Title: Mus musculus D-amino-acid oxidase (Dao) [P18894]

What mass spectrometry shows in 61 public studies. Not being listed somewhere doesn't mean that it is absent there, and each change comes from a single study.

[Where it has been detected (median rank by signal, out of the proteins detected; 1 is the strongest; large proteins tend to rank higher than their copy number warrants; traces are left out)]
- kidney tubules — no. 320 of 6100 (2 studies, 300 to 340)
- kidney — no. 410 of 4600 (28 studies, middle half 350 to 510)
- kidney cortex — no. 280 of 1700 (1 study)
- kidney (Mus musculus with Mouse kidney parvovirus) — no. 450 of 2100 (1 study)
- urine — no. 590 of 2000 (1 study)
- glomeruli — no. 1400 of 9700 (1 study)
- kidney glomerulus — no. 1300 of 8800 (1 study)
- cerebellum — no. 1100 of 3300 (10 studies, middle half 730 to 1300)
- glomerulus — no. 1200 of 4200 (5 studies, 1100 to 2400)
- sperm — no. 2700 of 4200 (1 study)
- brain — no. 3400 of 6700 (9 studies, middle half 2600 to 3800)
- brain endothelial cells — no. 4100 of 6400 (2 studies, 3800 to 4400)
- jejunum — no. 5000 of 7600 (2 studies, 3400 to 6600)
- intestine — no. 5100 of 8000 (1 study)

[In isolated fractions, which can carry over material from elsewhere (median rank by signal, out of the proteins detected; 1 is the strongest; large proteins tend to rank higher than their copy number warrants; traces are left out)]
- kidney tubular epithelial cells, mitochondria — no. 220 of 1400 (1 study)
- kidney, nuclear extract — no. 800 of 7200 (1 study)
- kidney, extracted fraction — no. 470 of 2300 (1 study)

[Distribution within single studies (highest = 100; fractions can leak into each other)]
- kidney 100, brain 9, liver 6
- kidney 100
- kidney 100, liver 12, brain 12
- kidney 100, brain 5
- dorsal spinal cord 100

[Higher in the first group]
- brain of C57BL/6J mice | 4 weeks vs 1 week of age | quantified only in 4 weeks (n=9)
- kidney lysosomal fractions of mice | AEP knockout vs wild type | 1.6× (n=3)
- kidney of C57BL/6J mice | 4 weeks vs 1 week of age | 3.3× (n=10)

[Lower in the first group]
- kidney of adult mice | unilateral ureteral obstruction vs sham operation | 5.5× (n=5)

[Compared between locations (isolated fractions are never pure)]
- Mus musculus | dorsal spinal cord vs dorsal root ganglia | quantified only in Spinal cord (n=6)
- Mus musculus | kidney vs brain | 11× higher (n=2)
- Mus musculus | kidney vs brain | 8.5× higher (n=2)
- Mus musculus | lung vs kidney | quantified only in kidney (n=3)